KPNA2 (Importin subunit alpha-1), Homo sapiens [P52292] (entries 1 to 249 of 1249)

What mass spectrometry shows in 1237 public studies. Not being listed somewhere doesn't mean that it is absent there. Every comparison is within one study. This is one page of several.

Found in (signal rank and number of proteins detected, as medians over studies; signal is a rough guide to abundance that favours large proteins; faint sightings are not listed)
- iPSC-derived cardiomyocyte differentiation culture | rank 91 of 4400 (1 study)
- QBI-293 cells | rank 130 of 7000 (1 study)
- HAP1 cells | rank 140 of 7000 (12 studies, middle half 90 to 320)
- induced pluripotent stem cells | rank 150 of 7000 (20 studies, middle half 110 to 200)
- Flp-In 293 cells | rank 170 of 7700 (1 study)
- EGI-1 cells | rank 150 of 5800 (1 study)
- HEK293T cells (Homo sapiens with Severe acute respiratory syndrome coronavirus 2) | rank 160 of 5200 (1 study)
- HMC3 cells | rank 210 of 8100 (2 studies, 180 to 240)
- iPS cells | rank 140 of 3400 (5 studies, 88 to 480)
- CHP-212 cells | rank 100 of 1900 (1 study)
- ChiPS4 cells | rank 150 of 3900 (1 study)
- T-REx-293 cells | rank 230 of 7100 (2 studies, 180 to 280)
- OECM-1 cells | rank 230 of 6700 (1 study)
- embryonic stem cells | rank 240 of 7100 (6 studies, 91 to 350)
- HUVEC-CS cells | rank 220 of 5900 (1 study)
- KG-1 cells | rank 220 of 6000 (1 study)
- trophectoderm-like cells | rank 270 of 8600 (1 study)
- HEK293 Flp-In cells | rank 270 of 8400 (1 study)
- NT2-D1 cells | rank 210 of 4800 (1 study)
- LUHMES cells | rank 210 of 4700 (2 studies, 190 to 220)
- OV81.2 cells | rank 260 of 7200 (1 study)
- SK-N-BE(2) cells (Homo sapiens with Human alphaherpesvirus 3) | rank 240 of 5600 (1 study)
- H9 embryonic stem cells | rank 220 of 4600 (1 study)
- SKM-1 cells | rank 260 of 6000 (1 study)
- A549 cells (Homo sapiens with Simian adenovirus Y25 with Severe acute respiratory syndrome coronavirus 2) | rank 270 of 6400 (1 study)
- SK-MEL-239 cells | rank 240 of 4700 (1 study)
- pancreatic stellate cells | rank 230 of 4200 (1 study)
- epithelial cells | rank 190 of 2900 (1 study)
- HEK293T cells | rank 260 of 5100 (48 studies, middle half 200 to 400)
- A549 cells (Homo sapiens with Influenza B virus) | rank 270 of 5300 (1 study)
- HEK293A cells | rank 260 of 4400 (1 study)
- 1321N1 cells | rank 410 of 11000 (1 study)
- DU145 cells | rank 310 of 6200 (2 studies, 240 to 380)
- HEL92.1.7 cells | rank 310 of 5800 (1 study)
- HEK293 cells | rank 290 of 5300 (54 studies, middle half 220 to 380)
- KBM-7 cells | rank 350 of 7500 (1 study)
- VM-Cub-1 cells | rank 200 of 2400 (1 study)
- AC16 cells | rank 330 of 6500 (2 studies, 260 to 410)
- ERα-CALUX cells | rank 290 of 4700 (1 study)
- U2OS cells | rank 290 of 4800 (20 studies, middle half 180 to 440)
- MNT-1 cells | rank 320 of 5800 (2 studies, 200 to 440)
- HCT116 cells | rank 310 of 5100 (34 studies, middle half 220 to 540)
- SW480 cells | rank 360 of 6500 (9 studies, middle half 290 to 620)
- NCI-H660 cells | rank 440 of 9500 (1 study)
- PEO1 cells | rank 360 of 6300 (1 study)
- naive pluripotent stem cells | rank 300 of 4300 (1 study)
- testis | rank 290 of 3900 (2 studies, 250 to 320)
- A1847 cells | rank 300 of 4400 (1 study)
- colon cancer cells | rank 360 of 6100 (1 study)
- pluripotent stem cells | rank 350 of 5600 (1 study)
- NT2 cells | rank 360 of 6100 (2 studies, 330 to 390)
- blastocyst | rank 350 of 5800 (1 study)
- PL-21 cells | rank 360 of 5700 (1 study)
- SKOV3-IP1 cells | rank 370 of 6300 (1 study)
- stem cell-derived cerebral organoids | rank 350 of 5600 (1 study)
- Caki-1 cells | rank 220 of 2200 (3 studies, 220 to 280)
- Patu-T cells | rank 250 of 2800 (1 study)
- A673 cells | rank 370 of 5900 (2 studies, 330 to 410)
- CHLA-266 cells | rank 250 of 2700 (1 study)
- HEL cells | rank 360 of 5500 (1 study)
- lymphoma cell lines | rank 470 of 9100 (1 study)
- 92-1 cells | rank 270 of 2900 (1 study)
- SK-N-BE(2)-C cells | rank 340 of 4700 (1 study)
- UT-7 cells | rank 380 of 5900 (1 study)
- LN-229 cells | rank 270 of 2900 (1 study)
- neural stem cells | rank 470 of 8400 (2 studies, 430 to 500)
- SeAx cells | rank 300 of 3500 (1 study)
- tumor pericytes | rank 380 of 5600 (1 study)
- KARPAS-45 cells | rank 300 of 3400 (1 study)
- KG-1a cells | rank 400 of 6000 (1 study)
- HMEC-1 cells | rank 300 of 3300 (1 study)
- ACHN cells | rank 300 of 3400 (1 study)
- WPMY-1 cells | rank 290 of 3100 (1 study)
- VL-17A cells | rank 410 of 6100 (1 study)
- SD-1 cells | rank 400 of 5700 (1 study)
- NCI-H23 cells | rank 390 of 5400 (2 studies, 170 to 620)
- NIH:OVCAR-3 cells | rank 380 of 4900 (1 study)
- OV231 cells | rank 460 of 7200 (1 study)
- HCT-15 cells | rank 420 of 5900 (2 studies, 310 to 520)
- MM6 cells | rank 420 of 5900 (1 study)
- hCMEC/D3 cells | rank 400 of 5500 (2 studies, 400 to 410)
- Ewing sarcoma cells | rank 470 of 7300 (1 study)
- 293T cells (Homo sapiens with Severe acute respiratory syndrome coronavirus 2) | rank 480 of 7600 (1 study)
- H4 cells | rank 390 of 5100 (1 study)
- SaOS-2 cells | rank 410 of 5400 (2 studies, 160 to 660)
- Ishikawa cells | rank 410 of 5400 (2 studies, 350 to 470)
- K562 cells | rank 430 of 5900 (24 studies, middle half 320 to 620)
- IMR-32 cells | rank 320 of 3200 (1 study)
- HPB-ALL cells | rank 320 of 3200 (1 study)
- HFE145 cells | rank 280 of 2400 (1 study)
- neural progenitor cells | rank 430 of 5700 (5 studies, 260 to 1400)
- BLM cells | rank 510 of 7700 (1 study)
- WM-266-4 cells | rank 290 of 2500 (1 study)
- trophoblast stem cells | rank 420 of 5200 (2 studies, 400 to 440)
- SIG-M5 cells | rank 450 of 5800 (1 study)
- ovarian clear cell carcinoma cells | rank 460 of 6100 (1 study)
- C-33 A cells | rank 220 of 1400 (1 study)
- iPSC-derived cardiac cells | rank 490 of 6800 (1 study)
- LS1034 cells | rank 530 of 7900 (1 study)
- SW620 cells | rank 430 of 5000 (6 studies, 190 to 1300)
- OCI-AML5 cells | rank 460 of 5900 (1 study)
- OVCAR-3 cells | rank 520 of 7300 (3 studies, 260 to 580)
- KYSE-270 cells | rank 550 of 8300 (1 study)
- A549-ACE2 cells | rank 460 of 5700 (3 studies, 150 to 690)
- A431/CCKBR cells | rank 360 of 3500 (1 study)
- BT-474 cells | rank 470 of 5800 (4 studies, 280 to 1700)
- 293T cells | rank 450 of 5400 (2 studies, 430 to 480)
- osteosarcoma cells | rank 520 of 7100 (1 study)
- 143B cells | rank 420 of 4500 (1 study)
- bladder cancer cell lines | rank 440 of 4900 (1 study)
- HFE cells | rank 260 of 1700 (1 study)
- SU-DIPGXIII cells | rank 320 of 2600 (1 study)
- MCF7-TR cells | rank 360 of 3100 (1 study)
- RPE1 cells | rank 350 of 3000 (5 studies, 320 to 1500)
- D283 Med cells | rank 630 of 9600 (1 study)
- H1299 cells | rank 550 of 7300 (3 studies, 120 to 1000)
- SET-2 cells | rank 500 of 5900 (1 study)
- RS4;11 cells | rank 500 of 5800 (1 study)
- NCH82 cells | rank 330 of 2600 (1 study)
- A549 cells (Homo sapiens with Human adenovirus C serotype 5) | rank 490 of 5600 (1 study)
- SH-SY5Y cells | rank 550 of 7100 (16 studies, middle half 480 to 1100)
- cultured breast cell line | rank 550 of 6900 (1 study)
- OVCAR-8 cells | rank 520 of 6000 (3 studies, 330 to 1500)
- LP-1 cells | rank 600 of 8100 (1 study)
- hESC-derived organoids | rank 570 of 7200 (1 study)
- Panc-1 cells | rank 490 of 5300 (9 studies, middle half 420 to 520)
- Expi293F cells | rank 390 of 3400 (1 study)
- PC-3 cells | rank 510 of 5800 (10 studies, middle half 360 to 730)
- HD-MB03 cells | rank 440 of 4300 (2 studies, 410 to 480)
- DAOY cells | rank 520 of 5900 (2 studies, 130 to 910)
- LM3 cells | rank 490 of 5300 (1 study)
- MEL202 R625G-DEG cells | rank 600 of 7900 (1 study)
- A549-ACE2 cells (Homo sapiens with Severe acute respiratory syndrome-related coronavirus) | rank 510 of 5700 (1 study)
- A549 cells | rank 540 of 6200 (31 studies, middle half 360 to 820)
- Huh7 cells (Homo sapiens with SARS coronavirus) | rank 550 of 6500 (1 study)
- prostate cancer cells | rank 460 of 4500 (4 studies, 150 to 1100)
- IMR-90 cells | rank 590 of 7500 (1 study)
- U251 cells | rank 500 of 5400 (3 studies, 250 to 620)
- RPTEC/TERT1 cells | rank 400 of 3300 (2 studies, 300 to 490)
- Huh1 cells | rank 530 of 5900 (2 studies, 480 to 570)
- A431 cells | rank 540 of 6200 (4 studies, 200 to 1100)
- OCI-AML3 cells | rank 460 of 4300 (3 studies, 330 to 560)
- glioma stem cells | rank 580 of 7000 (3 studies, 260 to 680)
- Mono-Mac-6 cells | rank 540 of 6000 (1 study)
- ACH-3P cells | rank 360 of 2600 (1 study)
- 451Lu cells | rank 440 of 4000 (1 study)
- Huh7 xenograft tumor (Homo sapiens with Mus musculus) | rank 470 of 4400 (1 study)
- MIA PaCa-2 cells | rank 510 of 5100 (13 studies, middle half 450 to 840)
- SF188 cells | rank 370 of 2800 (1 study)
- SK-N-BE(2) cells | rank 580 of 6600 (2 studies, 380 to 770)
- 2102Ep cells | rank 400 of 3200 (1 study)
- Caki-2 cells | rank 330 of 2100 (2 studies, 270 to 390)
- C-28/I2 cells | rank 440 of 3800 (1 study)
- triple-negative breast cancer cells | rank 340 of 2300 (1 study)
- Jurkat cells | rank 560 of 5900 (18 studies, middle half 490 to 710)
- 786-O cells | rank 290 of 1600 (3 studies, 88 to 370)
- cultured cancer cells | rank 660 of 8300 (1 study)
- C1R cells | rank 340 of 2200 (1 study)
- IGROV1 cells | rank 530 of 5200 (1 study)
- MOLT-16 cells | rank 420 of 3400 (1 study)
- UM-UC-3 cells | rank 470 of 4100 (2 studies, 400 to 540)
- HEK293T cells (Homo sapiens with Human immunodeficiency virus 2) | rank 210 of 820 (1 study)
- ES-2 cells | rank 510 of 4800 (1 study)
- T47D cells | rank 480 of 4300 (8 studies, middle half 420 to 760)
- LX-2 cells | rank 630 of 7300 (2 studies, 440 to 830)
- U937 cells | rank 550 of 5400 (6 studies, 160 to 760)
- T24 cells | rank 490 of 4400 (4 studies, 99 to 750)
- NCI-H1650 cells | rank 430 of 3300 (1 study)
- HFF-1 cells (Homo sapiens with Human betaherpesvirus 5) | rank 530 of 5100 (1 study)
- PLB-985 cells | rank 580 of 5900 (1 study)
- BEAS-2B cells | rank 540 of 5100 (2 studies, 200 to 890)
- BeWo b30 cells | rank 480 of 4000 (1 study)
- A549-ACE2 cells (Homo sapiens with Severe acute respiratory syndrome coronavirus 2) | rank 570 of 5700 (3 studies, 170 to 920)
- U1 cells (Homo sapiens with Human immunodeficiency virus 1) | rank 610 of 6400 (1 study)
- HSC-6 cells | rank 440 of 3200 (1 study)
- Huh7 cells | rank 620 of 6500 (14 studies, middle half 380 to 720)
- A549 cells (Homo sapiens with Influenza A virus) | rank 640 of 7100 (4 studies, 480 to 1300)
- BE(2)-C cells | rank 570 of 5400 (2 studies, 400 to 730)
- OMM2.3 cells | rank 440 of 3300 (1 study)
- bone marrow stromal stem cells | rank 470 of 3700 (1 study)
- Huh-7 Lunet cells | rank 400 of 2700 (1 study)
- trophectoderm stem cells | rank 420 of 3000 (1 study)
- SUM159PT cells | rank 580 of 5600 (6 studies, 360 to 2000)
- MCF-7 cells | rank 500 of 4200 (37 studies, middle half 360 to 800)
- SU.86.86 cells | rank 690 of 7900 (1 study)
- DLD-1 cells | rank 490 of 3800 (9 studies, middle half 440 to 690)
- BJ-5ta cells | rank 640 of 6400 (1 study)
- embryoid bodies | rank 690 of 7200 (1 study)
- Ramos cells | rank 540 of 4500 (5 studies, 380 to 660)
- MelJuSo cells | rank 580 of 5000 (2 studies, 170 to 990)
- H4 neuroglioma cells | rank 480 of 3500 (1 study)
- KM12C cells | rank 680 of 6800 (1 study)
- A549 cells (Homo sapiens with Severe acute respiratory syndrome coronavirus 2) | rank 530 of 4100 (4 studies, 360 to 1100)
- MO3.13 cells | rank 360 of 1800 (4 studies, 200 to 550)
- MAST109 cells | rank 780 of 8700 (1 study)
- T-ALL cells | rank 730 of 7500 (1 study)
- A2780 cells | rank 660 of 6100 (4 studies, 270 to 940)
- SNU-423 cells | rank 690 of 6600 (1 study)
- Kasumi-1 cells | rank 570 of 4500 (3 studies, 450 to 650)
- OMM2.5 cells | rank 490 of 3400 (1 study)
- NCI-H1975 cells | rank 630 of 5500 (2 studies, 570 to 690)
- ECRF24 cells | rank 490 of 3300 (1 study)
- A375R cells | rank 640 of 5600 (1 study)
- OCI-AML2 cells | rank 620 of 5200 (2 studies, 600 to 640)
- MDA-MB-231 cells | rank 550 of 4100 (40 studies, middle half 360 to 800)
- RD cells | rank 760 of 7700 (2 studies, 460 to 1100)
- SK-MEL-147 cells | rank 770 of 8000 (1 study)
- CCRF-CEM cells | rank 520 of 3600 (1 study)
- CD4+ T cells | rank 760 of 7700 (3 studies, 190 to 1400)
- CuFi-5 cells | rank 530 of 3700 (1 study)
- glioblastoma stem cells | rank 480 of 2900 (2 studies)
- giant cell tumor of bone cells | rank 740 of 7000 (1 study)
- SK-MEL-2 cells | rank 720 of 6600 (1 study)
- CD8+ CAR-T cells | rank 720 of 6400 (1 study)
- RKO cells | rank 650 of 5200 (9 studies, middle half 490 to 780)
- adipose-derived stem cells | rank 500 of 3100 (1 study)
- low-grade serous ovarian cancer cells | rank 530 of 3400 (1 study)
- JJN-3 cells | rank 840 of 8400 (1 study)
- MOLT-4 cells | rank 680 of 5600 (2 studies, 550 to 820)
- BT12 cells | rank 450 of 2400 (1 study)
- Flp-In T-REx 293 cells | rank 840 of 8300 (1 study)
- ML-2 cells | rank 700 of 5800 (1 study)
- MFM223 and MDA-MB-231 cells | rank 770 of 6900 (1 study)
- brain endothelial cells | rank 860 of 8500 (1 study)
- pancreatic cancer cells | rank 740 of 6300 (3 studies, 470 to 890)
- A375 cells | rank 720 of 5900 (14 studies, middle half 520 to 1200)
- P12-ICHIKAWA cells | rank 550 of 3300 (1 study)
- JHOC-5 cells | rank 790 of 6900 (2 studies, 430 to 1100)
- THP-1 cells (Homo sapiens with Semliki Forest virus) | rank 670 of 4900 (1 study)
- gastric cancer cell lines | rank 830 of 7500 (1 study)
- LNCaP-abl cells | rank 420 of 1900 (1 study)
- EA.hy926 cells | rank 860 of 7900 (2 studies, 740 to 980)
- HPNE cells | rank 680 of 4900 (1 study)
- LOUCY cells | rank 590 of 3600 (1 study)
- JeKo-1 cells | rank 720 of 5500 (1 study)
- kidney endothelial cells | rank 900 of 8500 (1 study)
- LS174T cells | rank 680 of 4700 (2 studies, 540 to 810)
- H1792 cells | rank 530 of 2900 (1 study)
- SNU-C5 cells (Homo sapiens with Escherichia coli) | rank 940 of 9100 (1 study)
- Caco-2 cells (Homo sapiens with Severe acute respiratory syndrome coronavirus 2) | rank 700 of 5100 (4 studies, 260 to 1300)
- Panc 10.05 cells | rank 730 of 5500 (1 study)
- hematopoietic stem cells | rank 580 of 3500 (1 study)
- lung microvascular endothelial cells | rank 670 of 4600 (1 study)
- brain microvascular endothelial cells | rank 690 of 4900 (5 studies, 300 to 890)
- HLE-B3 cells | rank 680 of 4600 (1 study)
- SUIT-2.028 cells | rank 410 of 1700 (1 study)
- EOL-1 cells | rank 760 of 5900 (1 study)
- hTERT RPE-1 cells | rank 840 of 7100 (3 studies, 380 to 1900)
- SUP-T1 cells | rank 520 of 2700 (2 studies, 270 to 760)